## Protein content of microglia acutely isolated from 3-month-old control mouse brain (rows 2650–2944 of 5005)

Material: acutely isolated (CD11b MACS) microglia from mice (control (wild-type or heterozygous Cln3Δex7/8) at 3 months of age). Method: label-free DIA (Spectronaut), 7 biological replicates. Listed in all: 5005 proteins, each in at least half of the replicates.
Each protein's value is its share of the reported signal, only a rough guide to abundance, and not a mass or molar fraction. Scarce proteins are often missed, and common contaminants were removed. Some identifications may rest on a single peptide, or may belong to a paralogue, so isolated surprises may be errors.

| Gene | Protein | Share (ppm) | Detected in |
| --- | --- | --- | --- |
| Tnpo2 | Transportin-2 | 34 | 7/7 |
| Vps53 | Vacuolar protein sorting-associated protein 53 homolog | 34 | 7/7 |
| Tmx4 | Thioredoxin-related transmembrane protein 4 | 34 | 7/7 |
| Rab2b | Ras-related protein Rab-2B | 33 | 7/7 |
| Golga5 | Golgin subfamily A member 5 | 33 | 7/7 |
| Stxbp5 | Syntaxin-binding protein 5 | 33 | 7/7 |
| Pla2g7 | Platelet-activating factor acetylhydrolase | 33 | 7/7 |
| Dcun1d1 | DCN1-like protein 1 | 33 | 7/7 |
| Ivns1abp | Influenza virus NS1A-binding protein homolog | 33 | 7/7 |
| Tspan13 | Tetraspanin-13 | 33 | 7/7 |
| Slc15a4 | Solute carrier family 15 member 4 | 33 | 7/7 |
| Slc7a5 | Large neutral amino acids transporter small subunit 1 | 33 | 7/7 |
| Pacsin1 | Protein kinase C and casein kinase substrate in neurons protein 1 | 33 | 7/7 |
| Nop16 | Nucleolar protein 16 | 33 | 7/7 |
| Memo1 | Protein MEMO1 | 33 | 7/7 |
| Uba3 | NEDD8-activating enzyme E1 catalytic subunit | 33 | 7/7 |
| Rasa4 | Ras GTPase-activating protein 4 | 33 | 7/7 |
| Mboat7 | Membrane-bound acylglycerophosphatidylinositol O-acyltransferase MBOAT7 | 33 | 7/7 |
| Necap1 | Adaptin ear-binding coat-associated protein 1 | 33 | 7/7 |
| Cwf19l1 | CWF19-like protein 1 | 33 | 7/7 |
| Thoc3 | THO complex subunit 3 | 33 | 7/7 |
| Vps41 | Vacuolar protein sorting-associated protein 41 homolog | 33 | 7/7 |
| Plcg1 | 1-phosphatidylinositol 4,5-bisphosphate phosphodiesterase gamma-1 | 33 | 7/7 |
| Mtnd5 | NADH-ubiquinone oxidoreductase chain 5 | 33 | 7/7 |
| Irf3 | Interferon regulatory factor 3 | 33 | 7/7 |
| Mapre2 | Microtubule-associated protein RP/EB family member 2 | 33 | 7/7 |
| Ist1 | IST1 homolog | 33 | 7/7 |
| Eno3 | Beta-enolase | 33 | 7/7 |
| Setd3 | Actin-histidine N-methyltransferase | 33 | 7/7 |
| Mpst | 3-mercaptopyruvate sulfurtransferase | 33 | 7/7 |
| Crebbp | Histone lysine acetyltransferase CREBBP | 33 | 7/7 |
| Rcn2 | Reticulocalbin-2 | 33 | 7/7 |
| Cox7a2 | Cytochrome c oxidase subunit 7A2, mitochondrial | 33 | 7/7 |
| Tpst2 | Protein-tyrosine sulfotransferase 2 | 33 | 7/7 |
| Bnip1 | Vesicle transport protein SEC20 | 33 | 7/7 |
| Clns1a | Methylosome subunit pICln | 33 | 6/7 |
| Htatsf1 | 17S U2 SnRNP complex component HTATSF1 | 33 | 7/7 |
| Vps52 | Vacuolar protein sorting-associated protein 52 homolog | 32 | 7/7 |
| Clpp | ATP-dependent Clp protease proteolytic subunit, mitochondrial | 32 | 7/7 |
| Cnot2 | CCR4-NOT transcription complex subunit 2 | 32 | 7/7 |
| Smad1 | Mothers against decapentaplegic homolog 1 | 32 | 7/7 |
| Cdk5rap3 | CDK5 regulatory subunit-associated protein 3 | 32 | 7/7 |
| Tap1 | Antigen peptide transporter 1 | 32 | 7/7 |
| Exoc1 | Exocyst complex component 1 | 32 | 7/7 |
| Vps8 | Vacuolar protein sorting-associated protein 8 homolog | 32 | 7/7 |
| Atp8a2 | Phospholipid-transporting ATPase IB | 32 | 7/7 |
| Man2b2 | Epididymis-specific alpha-mannosidase | 32 | 7/7 |
| Nelfcd | Negative elongation factor D | 32 | 7/7 |
| Atp2b4 | Plasma membrane calcium-transporting ATPase 4 | 32 | 7/7 |
| Nubp2 | Cytosolic Fe-S cluster assembly factor NUBP2 | 32 | 7/7 |
| Ltn1 | E3 ubiquitin-protein ligase listerin | 32 | 7/7 |
| Dido1 | Death-inducer obliterator 1 | 32 | 7/7 |
| Wdr26 | WD repeat-containing protein 26 | 32 | 7/7 |
| Ubac2 | Ubiquitin-associated domain-containing protein 2 | 32 | 7/7 |
| Clasp1 | CLIP-associating protein 1 | 32 | 7/7 |
| Cbfb | Core-binding factor subunit beta | 32 | 7/7 |
| Arhgap5 | Rho GTPase-activating protein 5 | 32 | 7/7 |
| Psd4 | PH and SEC7 domain-containing protein 4 | 32 | 5/7 |
| Gcdh | Glutaryl-CoA dehydrogenase, mitochondrial | 32 | 7/7 |
| Nup62 | Nuclear pore glycoprotein p62 | 32 | 7/7 |
| Pou2f1 | POU domain, class 2, transcription factor 1 | 32 | 7/7 |
| Pacs2 | Phosphofurin acidic cluster sorting protein 2 | 32 | 7/7 |
| Yy1 | Transcriptional repressor protein YY1 | 32 | 7/7 |
| Tmem214 | Transmembrane protein 214 | 32 | 7/7 |
| Mia3 | Transport and Golgi organization protein 1 homolog | 32 | 7/7 |
| Nenf | Neudesin | 32 | 7/7 |
| Cpe | Carboxypeptidase E | 32 | 7/7 |
| Rab12 | Ras-related protein Rab-12 | 32 | 7/7 |
| Mgst3 | Glutathione S-transferase 3, mitochondrial | 32 | 7/7 |
| Esyt2 | Extended synaptotagmin-2 | 32 | 7/7 |
| Sec63 | Translocation protein SEC63 homolog | 32 | 7/7 |
| Larp1 | La-related protein 1 | 32 | 7/7 |
| Timm10 | Mitochondrial import inner membrane translocase subunit Tim10 | 32 | 7/7 |
| Camk1d | Calcium/calmodulin-dependent protein kinase type 1D | 32 | 7/7 |
| Mia2 | Melanoma inhibitory activity protein 2 | 32 | 7/7 |
| Tifab | TRAF-interacting protein with FHA domain-containing protein B | 32 | 7/7 |
| Ptpra | Receptor-type tyrosine-protein phosphatase alpha | 31 | 7/7 |
| Dnajc24 | DnaJ homolog subfamily C member 24 | 31 | 7/7 |
| Eml3 | Echinoderm microtubule-associated protein-like 3 | 31 | 7/7 |
| Snapin | SNARE-associated protein Snapin | 31 | 7/7 |
| Exosc9 | Exosome complex component RRP45 | 31 | 7/7 |
| Usp10 | Ubiquitin carboxyl-terminal hydrolase 10 | 31 | 7/7 |
| Nup58 | Nucleoporin p58/p45 | 31 | 7/7 |
| Q3TQI7 | Splicing factor C9orf78 homolog | 31 | 7/7 |
| Smyd5 | Protein-lysine N-trimethyltransferase SMYD5 | 31 | 7/7 |
| Calb1 | Calbindin | 31 | 7/7 |
| Gripap1 | GRIP1-associated protein 1 | 31 | 7/7 |
| Cstb | Cystatin-B | 31 | 7/7 |
| Rab3ip | Rab-3A-interacting protein | 31 | 6/7 |
| Galc | Galactocerebrosidase | 31 | 7/7 |
| Strn | Striatin | 31 | 7/7 |
| Oxsm | 3-oxoacyl-[acyl-carrier-protein] synthase, mitochondrial | 31 | 7/7 |
| Ifngr1 | Interferon gamma receptor 1 | 31 | 7/7 |
| Ktn1 | Kinectin | 31 | 7/7 |
| Ifi204 | Interferon-activable protein 204 | 31 | 7/7 |
| Zbtb8os | Protein archease | 31 | 7/7 |
| Arf6 | ADP-ribosylation factor 6 | 31 | 7/7 |
| Exosc10 | Exosome complex component 10 | 31 | 7/7 |
| Tgfb1 | Transforming growth factor beta-1 proprotein | 31 | 7/7 |
| Csnk2a2 | Casein kinase II subunit alpha' | 31 | 7/7 |
| Fasn | Fatty acid synthase | 31 | 7/7 |
| Cttnbp2nl | CTTNBP2 N-terminal-like protein | 31 | 7/7 |
| Fnta | Protein farnesyltransferase/geranylgeranyltransferase type-1 subunit alpha | 31 | 7/7 |
| Dffa | DNA fragmentation factor subunit alpha | 31 | 7/7 |
| Gfer | FAD-linked sulfhydryl oxidase ALR | 31 | 7/7 |
| Uchl5 | Ubiquitin carboxyl-terminal hydrolase isozyme L5 | 31 | 7/7 |
| Ptdss2 | Phosphatidylserine synthase 2 | 31 | 7/7 |
| Smpd4 | Sphingomyelin phosphodiesterase 4 | 31 | 7/7 |
| Nfia | Nuclear factor 1 A-type | 31 | 7/7 |
| Ophn1 | Oligophrenin-1 | 31 | 7/7 |
| Csrp1 | Cysteine and glycine-rich protein 1 | 31 | 7/7 |
| Pdcd4 | Programmed cell death protein 4 | 31 | 7/7 |
| Myo1e | Unconventional myosin-Ie | 31 | 7/7 |
| Dync1i2 | Cytoplasmic dynein 1 intermediate chain 2 | 31 | 7/7 |
| Sap30bp | SAP30-binding protein | 31 | 7/7 |
| Sap18 | Histone deacetylase complex subunit SAP18 | 31 | 7/7 |
| Fabp3 | Fatty acid-binding protein, heart | 31 | 7/7 |
| Ncald | Neurocalcin-delta | 30 | 7/7 |
| Map1lc3b | Microtubule-associated protein 1 light chain 3 beta | 30 | 7/7 |
| Lemd3 | Inner nuclear membrane protein Man1 | 30 | 7/7 |
| Cavin2 | Caveolae-associated protein 2 | 30 | 7/7 |
| Cav1 | Caveolin-1 | 30 | 7/7 |
| Gtf2f2 | General transcription factor IIF subunit 2 | 30 | 7/7 |
| Arfgap1 | ADP-ribosylation factor GTPase-activating protein 1 | 30 | 7/7 |
| Galns | N-acetylgalactosamine-6-sulfatase | 30 | 7/7 |
| Aldh1l1 | Cytosolic 10-formyltetrahydrofolate dehydrogenase | 30 | 7/7 |
| Tp53bp1 | TP53-binding protein 1 | 30 | 7/7 |
| Gde1 | Glycerophosphodiester phosphodiesterase 1 | 30 | 7/7 |
| Bri3bp | BRI3-binding protein | 30 | 7/7 |
| Tln2 | Talin-2 | 30 | 7/7 |
| Micos10 | MICOS complex subunit Mic10 | 30 | 7/7 |
| Map4k4 | Mitogen-activated protein kinase kinase kinase kinase 4 | 30 | 7/7 |
| Pign | GPI ethanolamine phosphate transferase 1 | 30 | 7/7 |
| Paf1 | RNA polymerase II-associated factor 1 homolog | 30 | 7/7 |
| Dlgap4 | Disks large-associated protein 4 | 30 | 7/7 |
| Dctn5 | Dynactin subunit 5 | 30 | 7/7 |
| Vps37b | Vacuolar protein sorting-associated protein 37B | 30 | 7/7 |
| Vps51 | Vacuolar protein sorting-associated protein 51 homolog | 30 | 7/7 |
| Ogt | UDP-N-acetylglucosamine--peptide N-acetylglucosaminyltransferase 110 kDa subunit | 30 | 7/7 |
| Prmt5 | Protein arginine N-methyltransferase 5 | 30 | 7/7 |
| Adi1 | Acireductone dioxygenase | 30 | 7/7 |
| Hspbp1 | Hsp70-binding protein 1 | 30 | 7/7 |
| Pelp1 | Proline-, glutamic acid- and leucine-rich protein 1 | 30 | 7/7 |
| Cd2bp2 | CD2 antigen cytoplasmic tail-binding protein 2 | 30 | 7/7 |
| Vamp7 | Vesicle-associated membrane protein 7 | 30 | 7/7 |
| Wbp2 | WW domain-binding protein 2 | 30 | 7/7 |
| Fmr1 | Fragile X messenger ribonucleoprotein 1 | 30 | 7/7 |
| Map1b | Microtubule-associated protein 1B | 30 | 7/7 |
| Fdxr | NADPH:adrenodoxin oxidoreductase, mitochondrial | 30 | 7/7 |
| Cd82 | CD82 antigen | 30 | 7/7 |
| Ppwd1 | Peptidylprolyl isomerase domain and WD repeat-containing protein 1 | 30 | 7/7 |
| Gsk3a | Glycogen synthase kinase-3 alpha | 30 | 7/7 |
| Spag9 | C-Jun-amino-terminal kinase-interacting protein 4 | 29 | 7/7 |
| Myh14 | Myosin-14 | 29 | 4/7 |
| Nck1 | SH2/SH3 adapter protein Nck1 | 29 | 7/7 |
| Cdk6 | Cyclin-dependent kinase 6 | 29 | 7/7 |
| Fam50a | Protein FAM50A | 29 | 7/7 |
| Ubl3 | Ubiquitin-like protein 3 | 29 | 7/7 |
| Atg5 | Autophagy protein 5 | 29 | 7/7 |
| Rabac1 | Prenylated Rab acceptor protein 1 | 29 | 7/7 |
| Ubxn6 | UBX domain-containing protein 6 | 29 | 7/7 |
| Timm8a1 | Mitochondrial import inner membrane translocase subunit Tim8 A | 29 | 7/7 |
| Spart | Spartin | 29 | 7/7 |
| Scrn3 | Secernin-3 | 29 | 7/7 |
| Gvin1 | Interferon-induced very large GTPase 1 | 29 | 7/7 |
| Map3k5 | Mitogen-activated protein kinase kinase kinase 5 | 29 | 7/7 |
| Fcsk | L-fucose kinase | 29 | 7/7 |
| Mad1l1 | Mitotic spindle assembly checkpoint protein MAD1 | 29 | 7/7 |
| Otulin | Ubiquitin thioesterase otulin | 29 | 7/7 |
| Ank2 | Ankyrin-2 | 29 | 7/7 |
| Sort1 | Sortilin | 29 | 7/7 |
| Ube2h | Ubiquitin-conjugating enzyme E2 H | 29 | 7/7 |
| Cd47 | Leukocyte surface antigen CD47 | 29 | 7/7 |
| Lgals3 | Galectin-3 | 29 | 7/7 |
| Crot | Peroxisomal carnitine O-octanoyltransferase | 29 | 7/7 |
| Nat2 | Arylamine N-acetyltransferase 2 | 29 | 7/7 |
| Agfg1 | Arf-GAP domain and FG repeat-containing protein 1 | 29 | 7/7 |
| Elp1 | Elongator complex protein 1 | 29 | 7/7 |
| Tst | Thiosulfate sulfurtransferase | 29 | 7/7 |
| Ppp6r2 | Serine/threonine-protein phosphatase 6 regulatory subunit 2 | 29 | 7/7 |
| Scly | Selenocysteine lyase | 29 | 7/7 |
| Ythdf2 | YTH domain-containing family protein 2 | 29 | 7/7 |
| Dad1 | Dolichyl-diphosphooligosaccharide--protein glycosyltransferase subunit DAD1 | 29 | 7/7 |
| Ireb2 | Iron-responsive element-binding protein 2 | 29 | 7/7 |
| mt-Co3 | Cytochrome c oxidase subunit 3 | 29 | 7/7 |
| Cdc16 | Cell division cycle protein 16 homolog | 29 | 7/7 |
| Tmem126a | Transmembrane protein 126A | 29 | 7/7 |
| Clic4 | Chloride intracellular channel protein 4 | 29 | 7/7 |
| Tomm7 | Mitochondrial import receptor subunit TOM7 homolog | 29 | 7/7 |
| Acsl6 | Long-chain-fatty-acid--CoA ligase 6 | 29 | 7/7 |
| Ugt8 | 2-hydroxyacylsphingosine 1-beta-galactosyltransferase | 29 | 4/7 |
| Rhot1 | Mitochondrial Rho GTPase 1 | 29 | 7/7 |
| Gpm6b | Neuronal membrane glycoprotein M6-b | 29 | 7/7 |
| Man1a2 | Mannosyl-oligosaccharide 1,2-alpha-mannosidase IB | 29 | 7/7 |
| Pnpt1 | Polyribonucleotide nucleotidyltransferase 1, mitochondrial | 29 | 7/7 |
| Urod | Uroporphyrinogen decarboxylase | 29 | 7/7 |
| Mical1 | [F-actin]-monooxygenase MICAL1 | 28 | 7/7 |
| Dock1 | Dedicator of cytokinesis protein 1 | 28 | 7/7 |
| Arhgap12 | Rho GTPase-activating protein 12 | 28 | 7/7 |
| Git1 | ARF GTPase-activating protein GIT1 | 28 | 7/7 |
| Golt1b | Vesicle transport protein GOT1B | 28 | 7/7 |
| Ampd2 | AMP deaminase 2 | 28 | 7/7 |
| Mtx2 | Metaxin-2 | 28 | 7/7 |
| Ppm1b | Protein phosphatase 1B | 28 | 7/7 |
| Pom121 | Nuclear envelope pore membrane protein POM 121 | 28 | 7/7 |
| Xylb | Xylulose kinase | 28 | 7/7 |
| Xpot | Exportin-T | 28 | 7/7 |
| Rabep1 | Rab GTPase-binding effector protein 1 | 28 | 7/7 |
| Rad50 | DNA repair protein RAD50 | 28 | 7/7 |
| Lamtor2 | Ragulator complex protein LAMTOR2 | 28 | 7/7 |
| Rab3gap1 | Rab3 GTPase-activating protein catalytic subunit | 28 | 7/7 |
| Pik3r5 | Phosphoinositide 3-kinase regulatory subunit 5 | 28 | 7/7 |
| Zfpl1 | Zinc finger protein-like 1 | 28 | 7/7 |
| Tm6sf1 | Transmembrane 6 superfamily member 1 | 28 | 7/7 |
| Tmbim6 | Bax inhibitor 1 | 28 | 7/7 |
| Cr1l | Complement component receptor 1-like protein | 28 | 7/7 |
| Stam | Signal transducing adapter molecule 1 | 28 | 7/7 |
| Slc37a2 | Glucose-6-phosphate exchanger SLC37A2 | 28 | 7/7 |
| Uckl1 | Uridine-cytidine kinase-like 1 | 28 | 7/7 |
| Stx4 | Syntaxin-4 | 28 | 7/7 |
| Bcl2l13 | Bcl-2-like protein 13 | 28 | 7/7 |
| Sdf2l1 | Stromal cell-derived factor 2-like protein 1 | 28 | 7/7 |
| Atp2c1 | Calcium-transporting ATPase type 2C member 1 | 28 | 7/7 |
| Wdr11 | WD repeat-containing protein 11 | 28 | 7/7 |
| Hook3 | Protein Hook homolog 3 | 28 | 7/7 |
| Cldn11 | Claudin-11 | 28 | 7/7 |
| Yipf3 | Protein YIPF3 | 28 | 7/7 |
| Ints3 | Integrator complex subunit 3 | 28 | 7/7 |
| Ppme1 | Protein phosphatase methylesterase 1 | 28 | 7/7 |
| Hmbs | Porphobilinogen deaminase | 28 | 7/7 |
| Cyp20a1 | Cytochrome P450 20A1 | 28 | 7/7 |
| Trappc11 | Trafficking protein particle complex subunit 11 | 28 | 7/7 |
| Thtpa | Thiamine-triphosphatase | 28 | 7/7 |
| Rab39a | Ras-related protein Rab-39A | 28 | 7/7 |
| Elovl1 | Very long chain fatty acid elongase 1 | 28 | 7/7 |
| Stk3 | Serine/threonine-protein kinase 3 | 28 | 7/7 |
| Dock11 | Dedicator of cytokinesis protein 11 | 28 | 7/7 |
| Mapk9 | Mitogen-activated protein kinase 9 | 28 | 7/7 |
| Fam98a | Protein FAM98A | 28 | 7/7 |
| Cdk9 | Cyclin-dependent kinase 9 | 28 | 7/7 |
| Ppp2cb | Serine/threonine-protein phosphatase 2A catalytic subunit beta isoform | 27 | 7/7 |
| Glo1 | Lactoylglutathione lyase | 27 | 7/7 |
| Atp1b2 | Sodium/potassium-transporting ATPase subunit beta-2 | 27 | 7/7 |
| Gabarapl2 | Gamma-aminobutyric acid receptor-associated protein-like 2 | 27 | 7/7 |
| Slc25a22 | Mitochondrial glutamate carrier 1 | 27 | 7/7 |
| Tlr7 | Toll-like receptor 7 | 27 | 7/7 |
| Anapc4 | Anaphase-promoting complex subunit 4 | 27 | 7/7 |
| Neu4 | Sialidase-4 | 27 | 7/7 |
| Far1 | Fatty acyl-CoA reductase 1 | 27 | 7/7 |
| Mindy2 | Ubiquitin carboxyl-terminal hydrolase MINDY-2 | 27 | 7/7 |
| S100a11 | Protein S100-A11 | 27 | 7/7 |
| Mta1 | Metastasis-associated protein MTA1 | 27 | 7/7 |
| Ctps1 | CTP synthase 1 | 27 | 7/7 |
| Mcur1 | Mitochondrial calcium uniporter regulator 1 | 27 | 7/7 |
| Lrba | Lipopolysaccharide-responsive and beige-like anchor protein | 27 | 7/7 |
| Irf2bp2 | Interferon regulatory factor 2-binding protein 2 | 27 | 7/7 |
| Dop1b | Protein DOP1B | 27 | 7/7 |
| Ccs | Copper chaperone for superoxide dismutase | 27 | 7/7 |
| Myo1b | Unconventional myosin-Ib | 27 | 7/7 |
| Gatad2a | Transcriptional repressor p66 alpha | 27 | 7/7 |
| Septin10 | Septin-10 | 27 | 7/7 |
| Slc12a6 | Solute carrier family 12 member 6 | 27 | 7/7 |
| Galnt2 | Polypeptide N-acetylgalactosaminyltransferase 2 | 27 | 7/7 |
| Rdh11 | Retinol dehydrogenase 11 | 27 | 7/7 |
| Mcrip1 | Mapk-regulated corepressor-interacting protein 1 | 27 | 7/7 |
| Nadk2 | NAD kinase 2, mitochondrial | 27 | 7/7 |
| Mbd3 | Methyl-CpG-binding domain protein 3 | 27 | 7/7 |
| Ppp1r2 | Protein phosphatase inhibitor 2 | 27 | 7/7 |
| Ndufa3 | NADH dehydrogenase [ubiquinone] 1 alpha subcomplex subunit 3 | 27 | 7/7 |
| Clcn5 | H(+)/Cl(-) exchange transporter 5 | 26 | 7/7 |
| Fez2 | Fasciculation and elongation protein zeta-2 | 26 | 7/7 |
| Rnf7 | RING-box protein 2 | 26 | 7/7 |
| Prkra | Interferon-inducible double-stranded RNA-dependent protein kinase activator A | 26 | 7/7 |
| Pnn | Pinin | 26 | 7/7 |
| Fam136a | Protein FAM136A | 26 | 7/7 |
| Grpel1 | GrpE protein homolog 1, mitochondrial | 26 | 7/7 |
| IntS13 | Integrator complex subunit 13 | 26 | 7/7 |
| Ddx18 | ATP-dependent RNA helicase DDX18 | 26 | 7/7 |
| Wdr44 | WD repeat-containing protein 44 | 26 | 7/7 |
| Tomm20 | Mitochondrial import receptor subunit TOM20 homolog | 26 | 6/7 |
| Pgam5 | Serine/threonine-protein phosphatase PGAM5, mitochondrial | 26 | 7/7 |
| Tspan2 | Tetraspanin-2 | 26 | 7/7 |
| Nfya | Nuclear transcription factor Y subunit alpha | 26 | 7/7 |
| Slk | STE20-like serine/threonine-protein kinase | 26 | 7/7 |
| Commd6 | COMM domain-containing protein 6 | 26 | 7/7 |
| Atl1 | Atlastin-1 | 26 | 7/7 |
| Fes | Tyrosine-protein kinase Fes/Fps | 26 | 7/7 |
| Frmd4a | FERM domain-containing protein 4A | 26 | 7/7 |
| Naa10 | N-alpha-acetyltransferase 10 | 26 | 7/7 |
| Ampd3 | AMP deaminase 3 | 26 | 7/7 |
| Trappc2 | Trafficking protein particle complex subunit 2 | 26 | 7/7 |
| Q6PIU9 | Uncharacterized protein FLJ45252 homolog | 26 | 7/7 |
| Echdc1 | Ethylmalonyl-CoA decarboxylase | 26 | 7/7 |
| Cebpzos | Protein CEBPZOS | 26 | 7/7 |
| Phf2 | Lysine-specific demethylase PHF2 | 26 | 7/7 |